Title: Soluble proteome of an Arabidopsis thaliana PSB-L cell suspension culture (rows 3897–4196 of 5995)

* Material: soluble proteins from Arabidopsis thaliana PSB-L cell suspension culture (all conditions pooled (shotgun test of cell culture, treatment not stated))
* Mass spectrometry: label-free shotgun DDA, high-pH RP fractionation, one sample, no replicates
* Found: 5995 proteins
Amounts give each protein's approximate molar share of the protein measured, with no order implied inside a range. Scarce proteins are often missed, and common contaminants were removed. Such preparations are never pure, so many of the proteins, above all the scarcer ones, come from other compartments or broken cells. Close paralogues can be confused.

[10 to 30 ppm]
Gene	Description	Usual location
AATP2	ADP,ATP carrier protein 2, chloroplastic	plastid and chloroplast
APUM23	Pumilio homolog 23	nucleus and nucleolus
At1g09500	NAD(P)-binding Rossmann-fold superfamily protein	
At2g40780	Nucleic acid-binding, OB-fold-like protein	
At3g33530	Transducin family protein / WD-40 repeat family protein	
At4g01037	Protein WHAT'S THIS FACTOR 1 homolog, chloroplastic	plastid and chloroplast
At4g10955	GDSL esterase/lipase At4g10955	
At4g37020	AT4g37020	
CYP38	Peptidyl-prolyl cis-trans isomerase CYP38, chloroplastic	plastid and chloroplast
GEMIN2	Spliceosome protein-like protein	
IPK1	Inositol-pentakisphosphate 2-kinase	
KIN11	SNF1-related protein kinase catalytic subunit alpha KIN11	plastid and chloroplast
KIN14B	Kinesin-like protein KIN-14B	cell membrane
LHCA4	Chlorophyll a-b binding protein 4, chloroplastic	plastid and chloroplast
MOP10.5	At5g05510	
NSF	Vesicle-fusing ATPase	cytoplasm
POB1	BTB/POZ domain-containing protein POB1	
PRR1	Pinoresinol reductase 1	
RS2Z32	Serine/arginine-rich splicing factor RS2Z32	nucleus
SDN5	Small RNA degrading nuclease 5	nucleus
SKL2	Probable inactive shikimate kinase like 2, chloroplastic	plastid and chloroplast
SPY	Probable UDP-N-acetylglucosamine--peptide N-acetylglucosaminyltransferase SPINDLY	cytoplasm and nucleus
T22E16.200	Nuclear transport factor 2 (NTF2) family protein	
TMN7	Transmembrane 9 superfamily member 7	endosome membrane and Golgi
UBA1A	UBP1-associated proteins 1A	nucleus
VPS37-1	Vacuolar protein-sorting-associated protein 37 homolog 1	endosome

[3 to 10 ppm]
Symbol	Protein name	Usual location
4CLL5	Peroxisomal OPC-8:0-CoA ligase 1	peroxisome
AAE2	Isovalerate--CoA ligase AAE2	
ABHD11	Alpha/beta-Hydrolases superfamily protein	
AGO1	Protein argonaute 1	cytoplasm
AGO2	Protein argonaute 2	
AIR9	187-kDa microtubule-associated protein AIR9	cytoplasm and cell cortex
ALKBH9C	Oxidoreductase, 2OG-Fe(II) oxygenase family protein	
AP22.46	UDP-N-acetylmuramoyl-L-alanyl-D-glutamate-2, 6-diaminopimelate ligase	
APG3	Peptide chain release factor APG3, chloroplastic	plastid and chloroplast
APK1	Adenylyl-sulfate kinase 1, chloroplastic	plastid and chloroplast
APUM2	Pumilio homolog 2	cytoplasm
ARF8	Auxin response factor 8	nucleus
ARID3	AT-rich interactive domain-containing protein 3	nucleus
ASD1	Alpha-L-arabinofuranosidase 1	secreted and extracellular space
At1g02890	AAA-type ATPase family protein	
At1g04990	Zinc finger CCCH domain-containing protein 3	nucleus
At1g06690	Uncharacterized oxidoreductase At1g06690, chloroplastic	plastid and chloroplast
At1g06730	At1g06730/F4H5_22	
At1g09800	tRNA pseudouridine synthase	
At1g12850	At1g12850/F13K23_8	
At1g13160	Protein SDA1	
At1g21440	At1g21440	
At1g24290	AAA-type ATPase family protein	
At1g35660	Erythroid differentiation factor-like protein	
At1g47380	Probable protein phosphatase 2C 12	
At1g53460	At1g53460/T3F20_21	
At1g61900	Uncharacterized GPI-anchored protein At1g61900	cell membrane
At1g62600	Flavin-containing monooxygenase FMO GS-OX-like 4	
At1g64330	At1g64330	
At1g65560	Zinc-binding dehydrogenase family protein	
At1g66130	NAD(P)-binding Rossmann-fold superfamily protein	
At1g67360	REF/SRPP-like protein At1g67360	
At1g68185	At1g68185	
At1g70150	Zinc ion binding protein	
At1g71170	Probable 3-hydroxyisobutyrate dehydrogenase-like 2, mitochondrial	mitochondrion
At1g73110	Ribulose bisphosphate carboxylase/oxygenase activase, chloroplastic	
At1g76120	tRNA pseudouridine synthase	
At1g77840	Probable eukaryotic translation initiation factor 5-2	
At1g78040	Allergen, putative	
AT2G04280.1	At2g04280	
At2g04940	Phospholipid scramblase	
At2g13440	Glucose-inhibited division family A protein	
At2g14835	Expressed protein	
At2g16460	Coiled-coil 90B-like protein (DUF1640)	
At2g18400	Putative ribosomal protein L6	
At2g28600	P-loop containing nucleoside triphosphate hydrolases superfamily protein	
At2g30320	Putative tRNA pseudouridine synthase	
At2g36480	Pre-mRNA cleavage complex 2 Pcf11-like protein	
At2g37240	Thioredoxin-like protein AAED1, chloroplastic	plastid and chloroplast
At2g40240	Pentatricopeptide repeat-containing protein At2g40240, mitochondrial	mitochondrion
At3g02320	tRNA (guanine(26)-N(2))-dimethyltransferase 2	
At3g05520	F-actin-capping protein subunit alpha	
At3g06410	Zinc finger CCCH domain-containing protein 34	nucleus
At3g08740	Elongation factor P (EF-P) family protein	
At3g11150	2-oxoglutarate (2OG) and Fe(II)-dependent oxygenase superfamily protein	
At3g11960	Cleavage and polyadenylation specificity factor (CPSF) A subunit protein	
At3g15080	RNA exonuclease 4	
At3g15610	Serine-threonine kinase receptor-associated protein	
At3g17900	AT3g17900/MEB5_12	
At3g19000	2-oxoglutarate (2OG) and Fe(II)-dependent oxygenase superfamily protein	
At3g20720	Amino-terminal region of chorein	
At3g27340	Myb domain protein	
At3g29760	Mitochondrial import inner membrane translocase subunit TIM50	
At3g44190	FAD/NAD(P)-binding oxidoreductase family protein	
At3g45900	At3g45900	
At3g48380	Probable Ufm1-specific protease	
At3g54130	Ataxin-3 homolog	nucleus
At3g54760	Dentin sialophosphoprotein-like protein	
At3g56030	Pentatricopeptide repeat-containing protein At3g56030, mitochondrial	mitochondrion
At3g59480	Probable fructokinase-4	
At4g00560	NAD(P)-binding Rossmann-fold superfamily protein	
At4g02530	Thylakoid lumenal 16.5 kDa protein, chloroplastic	plastid and chloroplast
At4g02820	Pentatricopeptide repeat-containing protein At4g02820, mitochondrial	mitochondrion
At4g04670	tRNA wybutosine-synthesizing protein 2/3/4	
At4g11060	Single-stranded DNA-binding protein, mitochondrial	mitochondrion
At4g12540	Uncharacterized protein	
At4g13400	2-oxoglutarate (2OG) and Fe(II)-dependent oxygenase superfamily protein	
At4g23540	ARM repeat superfamily protein	
At4g23830	Leucine-rich repeat (LRR) family protein	
At4g26220	Probable caffeoyl-CoA O-methyltransferase At4g26220	
At4g31140	Glucan endo-1,3-beta-glucosidase 5	cell membrane
At4g31210	DNA topoisomerase	
At4g31340	Myosin heavy chain-like protein	
At4g31860	Probable protein phosphatase 2C 60	
At4g32285	Probable clathrin assembly protein At4g32285	membrane and clathrin-coated pit
At4g34215	Probable carbohydrate esterase At4g34215	
At4g35500	non-specific serine/threonine protein kinase	
At4g36390	CDK5RAP1-like protein	
At4g38225	Glycerol kinase	
At4g38930		
At5g09380	RNA polymerase III RPC4	
At5g10900	Serine/threonine-protein phosphatase 7 inactive homolog	
At5g14540	AT5G14540 protein	
At5g14680	Adenine nucleotide alpha hydrolases-like superfamily protein	
At5g27970	ARM repeat superfamily protein	
At5g37590	Tetratricopeptide repeat (TPR)-like superfamily protein	
At5g53140	Probable protein phosphatase 2C 76	
At5g56260	Putative 4-hydroxy-4-methyl-2-oxoglutarate aldolase 3	
ATMRK1	Protein kinase superfamily protein	
B''DELTA	Probable serine/threonine protein phosphatase 2A regulatory subunit B''delta	
B'BETA	Serine/threonine protein phosphatase 2A 57 kDa regulatory subunit B' beta isoform	nucleus and cytoplasm
BET12	Bet1-like SNARE 1-2	Golgi and endoplasmic reticulum
BETAC-AD	Beta-adaptin-like protein C	Golgi and cytoplasmic vesicle
BFA1	Glutamate NMDA receptor subunit epsilon-1, putative (DUF3598)	
BIO3-BIO1	Bifunctional dethiobiotin synthetase/7,8-diamino-pelargonic acid aminotransferase, mitochondrial	mitochondrion
BPM4	BTB/POZ and MATH domain-containing protein 4	cytoplasm
BZIP30	bZIP transcription factor 30	nucleus
CALS10	Callose synthase 10	cell membrane
CBSCBSPB1	CBS domain-containing protein CBSCBSPB1	membrane
CBSCBSPB3	CBS domain-containing protein CBSCBSPB3	membrane
CDKD-2	Cyclin-dependent kinase D-2	cytoplasm and nucleus
CID11	Polyadenylate-binding protein-interacting protein 11	nucleus
CID3	Polyadenylate-binding protein-interacting protein 3	
CKA2	Casein kinase II subunit alpha-2	nucleus and nucleolus
COG2	Conserved oligomeric Golgi complex subunit 2	Golgi
COI1	Coronatine-insensitive protein 1	
CPK8/CPK13	Calcium-dependent protein kinase 8	cell membrane
CYC1-2	Cytochrome c1 2, heme protein, mitochondrial	mitochondrion
DL3755W	AT4g15420/dl3755w	
DL3768W	Senescence/dehydration-associated protein-like protein	
EDS1	Protein EDS1	nucleus and cytoplasm
EMB2217	Pentatricopeptide repeat-containing protein At1g79490, mitochondrial	mitochondrion
EMB2421	FAD/NAD(P)-binding oxidoreductase family protein	
EMB2423	Embryo defective 2423	
EMB3120	Uncharacterized protein At3g14900	
ERDJ2A	DnaJ protein ERDJ2A	endoplasmic reticulum
ESV1	Protein EARLY STARVATION 1, chloroplastic	plastid and chloroplast
EXL1	Protein EXORDIUM-like 1	secreted and extracellular space
EXO84B	Exocyst complex component EXO84B	cytoplasm and cytosol
EYA	Protein phosphatase EYA	
F22J12_30	Zinc knuckle (CCHC-type) family protein	
F4F15.340	AT3g52230/F4F15_340	
F8A24.10	AT3g09850/F8A24_10	
FHY	Bifunctional riboflavin kinase/FMN phosphatase	
FKBP16-3	Peptidyl-prolyl cis-trans isomerase FKBP16-3, chloroplastic	plastid and chloroplast
FTB	Protein farnesyltransferase subunit beta	
FTSH4	ATP-dependent zinc metalloprotease FTSH 4, mitochondrial	mitochondrion
GAF1	Protein GAMETOPHYTE DEFECTIVE 1	nucleus and nucleolus
GAUT8	Galacturonosyltransferase 8	Golgi
GBPL3	Guanylate-binding family protein	
GLB1	Nitrogen regulatory protein P-II homolog	plastid and chloroplast
GOS12	Golgi SNAP receptor complex member 1-2	Golgi and endoplasmic reticulum
HCC2	Protein SCO1 homolog 2, mitochondrial	mitochondrion
HDG2	Homeobox-leucine zipper protein HDG2	nucleus
HMGB7	High mobility group B protein 7	nucleus
ILL3	IAA-amino acid hydrolase ILR1-like 3	
IREH1	Probable serine/threonine protein kinase IREH1	
KAKU4	Protein KAKU4	nucleus
KPHMT1	3-methyl-2-oxobutanoate hydroxymethyltransferase 1, mitochondrial	mitochondrion
KU80	ATP-dependent DNA helicase 2 subunit KU80	nucleus and cytoplasm
LARP6A	La-related protein 6A	nucleus
LDL1	Lysine-specific histone demethylase 1 homolog 1	nucleus and cytoplasm
LFR	Armadillo repeat-containing protein LFR	nucleus
LHP1	Chromo domain-containing protein LHP1	nucleus
LIG1	DNA ligase 1	mitochondrion and nucleus
LYM2	LysM domain-containing GPI-anchored protein 2	cell membrane
MAD1	Mitotic spindle checkpoint protein MAD1	nucleus
MAH20.14	Calcium-binding EF hand family protein	
MBB18.15	Proline-rich spliceosome-associated (PSP) family protein / zinc knuckle (CCHC-type) family protein	
MCK7.7	Calcineurin-like metallo-phosphoesterase superfamily protein	
MEE13.8	P-loop containing nucleoside triphosphate hydrolases superfamily protein	
MHF15.13	ARM repeat superfamily protein	
MIC60	MICOS complex subunit MIC60, mitochondrial	mitochondrion
MIF21.11	indole-3-glycerol-phosphate synthase	
MIOX2	Inositol oxygenase 2	cytoplasm
MIS12	Protein MIS12 homolog	chromosome and centromere
MKK4	Mitogen-activated protein kinase kinase 4	cytoplasm and nucleus
MKP1	Protein-tyrosine-phosphatase MKP1	cytoplasm and cytosol
MMI9.18	Plant invertase/pectin methylesterase inhibitor superfamily protein	
MNL12.14	COP1-interacting protein-like protein	
MOS11	Protein MODIFIER OF SNC1 11	nucleus and nucleoplasm
MPK17	Mitogen-activated protein kinase 17	
MRE11	Double-strand break repair protein MRE11	nucleus and chromosome
MRG1	Protein MRG1	nucleus
MRL7L	Thioredoxin-like fold domain-containing protein MRL7L, chloroplastic	plastid and chloroplast
MRN17.5	ARM repeat superfamily protein	
MSF19.7	Afadin/alpha-actinin-binding protein	
MT-CYB	Cytochrome b	mitochondrion
MTERF12	At4g09620	
MTERF20	Mitochondrial transcription termination factor family protein	
MTX1	Mitochondrial outer membrane import complex protein METAXIN	mitochondrion
MURE	UDP-N-acetylmuramoyl-L-alanyl-D-glutamate--2,6-diaminopimelate ligase MurE homolog, chloroplastic	plastid and chloroplast
MUSE7	28 kDa heat/acid-stable phosphoprotein-like protein	
NAF1	H/ACA ribonucleoprotein complex non-core subunit NAF1	
NCL	Sodium/calcium exchanger NCL	cell membrane and vacuole
NDX	Nodulin homeobox	nucleus and nucleolus
NFYB10/NFYB8	Nuclear transcription factor Y subunit B-10	nucleus
NRPB7	DNA-directed RNA polymerase II subunit 7	nucleus
NRPD2	DNA-directed RNA polymerases IV and V subunit 2	nucleus
NUDT15	Nudix hydrolase 15, mitochondrial	mitochondrion
NUP107	Nuclear pore complex protein NUP107	nucleus and nuclear pore complex
NUP214	Nuclear pore complex protein NUP214	nucleus and nuclear pore complex
NUP85	Nuclear pore complex protein NUP85	nucleus and nuclear pore complex
NUP93B	Nuclear pore complex protein NUP93B	nucleus and nuclear pore complex
OFUT30	O-fucosyltransferase 30	membrane
OFUT39	O-fucosyltransferase 39	membrane
OST1A	Dolichyl-diphosphooligosaccharide--protein glycosyltransferase subunit 1A	endoplasmic reticulum
OXR4	TLDc domain protein	
PAO4	Probable polyamine oxidase 4	peroxisome
PAP17	Purple acid phosphatase 17	secreted
PBS1	Serine/threonine-protein kinase PBS1	cell membrane
PCO1	Plant cysteine oxidase 1	nucleus and cytoplasm
PEL1	Protein PELOTA 1	cytoplasm and nucleus
PER25	Peroxidase 25	secreted
PEX19-2	Peroxisome biogenesis protein 19-2	cytoplasm and peroxisome
PEX7	Peroxisome biogenesis protein 7	cytoplasm and cytosol
PFK4	ATP-dependent 6-phosphofructokinase 4, chloroplastic	plastid and chloroplast
PHR1	Deoxyribodipyrimidine photo-lyase	nucleus
POQ	Protein PAL OF QUIRKY	cell membrane and endomembrane system
PPC3-1.2	Probable protein phosphatase 2C 20	
PRA1B2/PRA1B3	PRA1 family protein B2	endosome membrane
PRP40A	Pre-mRNA-processing protein 40A	nucleus
PTAC12	Protein PLASTID TRANSCRIPTIONALLY ACTIVE 12, chloroplastic	plastid and chloroplast
PUR3	Phosphoribosylglycinamide formyltransferase, chloroplastic	plastid and chloroplast
PUX11	Plant UBX domain-containing protein 11	
PUX3	Plant UBX domain-containing protein 3	
PVA11	Vesicle-associated protein 1-1	endoplasmic reticulum and protein storage vacuole membrane
RABF1	Ras-related protein RABF1	early endosome membrane and endosome membrane
RAF24	RAF-like serine/threonine-protein kinase 24	cytoplasm
RAP74	Transcription initiation factor IIF subunit alpha	nucleus
RER4	Protein RETICULATA-RELATED 4, chloroplastic	plastid and chloroplast
RGGC	RGG repeats nuclear RNA binding protein C	nucleus and cytoplasm
RH1	DEAD-box ATP-dependent RNA helicase 1	
RH7	DEAD-box ATP-dependent RNA helicase 7	nucleus
RPL11	Large ribosomal subunit protein uL11c	plastid and chloroplast
RPL18	Large ribosomal subunit protein uL18c	plastid and chloroplast
rpl20	Large ribosomal subunit protein bL20c	plastid and chloroplast
RPL21	Large ribosomal subunit protein bL21c	plastid and chloroplast
RPL36C	Large ribosomal subunit protein eL36x	
rpoC1	DNA-directed RNA polymerase subunit beta'	plastid and chloroplast
RPSaB	Small ribosomal subunit protein uS2y	cytoplasm
RSZ21	Serine/arginine-rich splicing factor RSZ21	nucleus
SAH7	Allergen-like protein BRSn20	
SAL3	Probable 3'(2'),5'-bisphosphate nucleotidase 3	
SAT2/SAT4	Serine acetyltransferase 2	cytoplasm
SAT32	Interferon-related developmental regulator family protein / IFRD protein family	
SBT1.7	Subtilisin-like protease SBT1.7	secreted and cell wall
SBT2.6	Subtilisin-like protease SBT2.6	secreted
SCYL2B	SCY1-like protein 2 B	Golgi and prevacuolar compartment membrane
SDE3	Probable RNA helicase SDE3	cytoplasm
SDH1-2	Succinate dehydrogenase [ubiquinone] flavoprotein subunit 2, mitochondrial	mitochondrion
SDP	Nucleic acid-binding, OB-fold-like protein	
SDR3a	Short-chain dehydrogenase reductase 3a	
SEC3A/SEC3B	Exocyst complex component SEC3A	cytoplasm and cytosol
SHR	Protein SHORT-ROOT	cytoplasm and nucleus
SKI3	Tetratricopeptide repeat protein SKI3	cytoplasm
SOG1	SUPPRESSOR OF GAMMA RESPONSE 1	nucleus
SUC3	Sucrose transport protein SUC3	cell membrane
SUV3	DExH-box ATP-dependent RNA helicase DExH16, mitochondrial	nucleus and mitochondrion
SWO1	Protein SWOLLEN 1	nucleus
SYP132	Syntaxin-132	cell membrane
T17J13.160	Endonuclease or glycosyl hydrolase	
T22K7_10	Nicalin	
TCP8	Transcription factor TCP8	nucleus
THO5B	THO complex subunit 5B	nucleus
THO6	THO complex subunit 6	nucleus
TMK4	Receptor-like kinase TMK4	membrane
TMN11	Transmembrane 9 superfamily member 11	endosome membrane and Golgi
TPPD	Probable trehalose-phosphate phosphatase D	
TPR9	Tetratricopeptide repeat (TPR)-like superfamily protein	
TPS9	Probable alpha,alpha-trehalose-phosphate synthase [UDP-forming] 9	
TRM7C	rRNA methyltransferase 2, mitochondrial	
UBP8	Ubiquitin carboxyl-terminal hydrolase 8	
UGT71C2	UDP-glycosyltransferase 71C2	
UGT91C1	UDP-glycosyltransferase 91C1	
VAMP727	Vesicle-associated membrane protein 727	early endosome membrane and endosome membrane
VDE1	Violaxanthin de-epoxidase, chloroplastic	plastid and chloroplast
VIP5	Protein RTF1 homolog	nucleus
VPS2.1	Vacuolar protein sorting-associated protein 2 homolog 1	endosome
VPS33	Vacuolar protein-sorting-associated protein 33 homolog	vacuole and prevacuolar compartment membrane
XI-2	Myosin-6	cytoplasm
XTH27	Probable xyloglucan endotransglucosylase/hydrolase protein 27	secreted and cell wall
XXT5	Probable xyloglucan 6-xylosyltransferase 5	Golgi
ZDP	Polynucleotide 3'-phosphatase ZDP	nucleus and nucleoplasm